Title: PP_3100 Type VI secretion protein, Pseudomonas putida [Q88I99]

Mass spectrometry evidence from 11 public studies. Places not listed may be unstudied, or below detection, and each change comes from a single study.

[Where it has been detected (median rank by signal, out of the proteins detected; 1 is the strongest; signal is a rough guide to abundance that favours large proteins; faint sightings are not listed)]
  cultured cells — #900 of 1900 (11 studies, middle half 730 to 1200)

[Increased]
  fleQ deletion vs parent strain, in engineered Pseudomonas putida KT2440 strain 2162 cells: 5.6-fold (n=4)
  p-coumarate added to D-alanine and L-malate vs D-alanine and L-malate alone, in engineered Pseudomonas putida KT2440 strain grown in M9 minimal medium: 2.2-fold (n=3)
  evolved strain LSM1 vs parental strain JE3692, both in glucose minimal medium, in cells of engineered Pseudomonas putida KT2440 strains: 2.2-fold (n=4)
  evolved strain LSM1 vs parental strain JE3692, both in high sugar mixture medium, in cells of engineered Pseudomonas putida KT2440 strains: 10-fold (n=4)
  24 h vs 8 h in deepwell plates, in Pseudomonas putida KT2440 engineered strain 2595: 1.5-fold (n=3)
  48 h vs 8 h in deepwell plates, in Pseudomonas putida KT2440 engineered strain 2595: 1.6-fold (n=3)
  24 h vs 8 h in tubes, in Pseudomonas putida KT2440 engineered strain 2595: 1.8-fold (n=3)
  48 h vs 8 h in tubes, in Pseudomonas putida KT2440 engineered strain 2595: 1.5-fold (n=3)
  30 mM NaF vs no NaF in PP_3125 deletion, in Pseudomonas putida KT2440 cells in early exponential growth: 2.1-fold (n=3)
  0.2 mM NaF vs no NaF in crcB deletion, in Pseudomonas putida KT2440 cells in early exponential growth: 3.5-fold (n=3)

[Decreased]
  gacA deletion vs parent strain, in engineered Pseudomonas putida KT2440 strain 2162 cells: 8.3-fold (n=4)
  L-malate added to D-alanine vs D-alanine alone, in engineered Pseudomonas putida KT2440 strain grown in M9 minimal medium: 2.1-fold (n=3)
  1 g/L isoprenol vs no isoprenol, in Pseudomonas putida KT2440 carrying an empty vector: 3.5-fold (n=4)
  CRISPRi PP_0368+PP_0528+PP_0812 vs control strain, in Pseudomonas putida KT2440 CRISPRi strains engineered for isoprenol production: 2.6-fold (n=3)
  CRISPRi PP_0812+PP_0813 vs control strain, in Pseudomonas putida KT2440 CRISPRi strains engineered for isoprenol production: 3-fold (n=3)
  gacA E197K and fabB L77P double mutant vs parental strain, both grown in 100 mM acetate, in genome-reduced Pseudomonas putida KT2440 SEM1.4 cells grown on acetate minimal medium: 74-fold (n=4)